Homo sapiens ZNF776 – Zinc finger protein 776

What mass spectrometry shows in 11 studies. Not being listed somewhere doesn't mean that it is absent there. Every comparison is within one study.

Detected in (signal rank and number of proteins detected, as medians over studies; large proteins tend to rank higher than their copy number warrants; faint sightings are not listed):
Flp-In T-REx 293 cells; rank 5600 of 8300 (1 study)
SNU-C5 cells (Homo sapiens with Escherichia coli); rank 6200 of 9100 (1 study)
Merkel cell carcinoma xenograft tumor (Homo sapiens with Mus musculus); rank 6900 of 11000 (1 study)

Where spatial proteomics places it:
nucleus; NCI-H1975 cells, NCI-H727 cells

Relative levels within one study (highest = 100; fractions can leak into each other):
CAL-51 cells 100, HCC1419 cells 98, MCF7 cells 85, HCC1143 cells 82, down to MDA-MB-157 cells 48
HCC1937 cells 100, MDA-MB-468 cells 61, SUM185PE cells 55, BT-549 cells 43, down to HCC1599 cells 25

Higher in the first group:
human KOLF2.1J iPSCs differentiated into neurons in culture; day 21 of neuronal differentiation vs undifferentiated iPSCs: 1.8× (n=5)
human KOLF2.1J iPSCs differentiated into neurons in culture; day 28 of neuronal differentiation vs undifferentiated iPSCs: 2.2× (n=5)
immortalized human KM155C25 skeletal muscle satellite cells; differentiation day 1 (24 h) vs proliferating myoblasts (day -1): 1.5× (n=3)

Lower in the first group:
immortalized human KM155C25 skeletal muscle satellite cells; differentiation day 4 (96 h) vs proliferating myoblasts (day -1): 1.4× (n=3)
human NCI-H660 cells; compound T (48 h) vs DMSO: quantified only in H660 DMSO (n=3)

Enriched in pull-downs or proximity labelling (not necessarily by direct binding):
streptavidin BioID pull-downs from human HEK293 T-REx Flp-In cells; BirA*-CAPAM pull-down vs BirA* alone: quantified only in CAPAM bait (n=3)

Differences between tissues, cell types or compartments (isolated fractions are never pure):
Homo sapiens CD4+ T cells; nucleus vs cytosol, resting cells: 4.9× higher (n=3)